# hint-1 (Histidine triad nucleotide-binding protein 1) in Caenorhabditis elegans [P53795]

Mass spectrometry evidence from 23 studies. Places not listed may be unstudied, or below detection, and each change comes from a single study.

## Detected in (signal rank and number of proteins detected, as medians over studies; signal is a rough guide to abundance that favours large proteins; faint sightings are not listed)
* young adult; #1000 of 5200 (2 studies, 910 to 1100)
* embryo; #630 of 1900 (1 study)
* dauer larva; #980 of 3100 (1 study)
* whole body; #1400 of 5100 (9 studies, middle half 910 to 2000)
* larva; #1200 of 3300 (1 study)
* whole animal; #1400 of 4300 (3 studies, 980 to 1800)
* gonad; #1100 of 2500 (1 study)
* intestine; #1200 of 2100 (1 study)
* whole organism; #1700 of 3800 (5 studies, 1000 to 2700)
* L4 larva; #2300 of 6000 (1 study)

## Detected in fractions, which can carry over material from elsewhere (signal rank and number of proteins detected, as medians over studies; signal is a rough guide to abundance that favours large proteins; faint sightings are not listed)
* whole-animal lysate, soluble fraction; #460 of 4000 (1 study)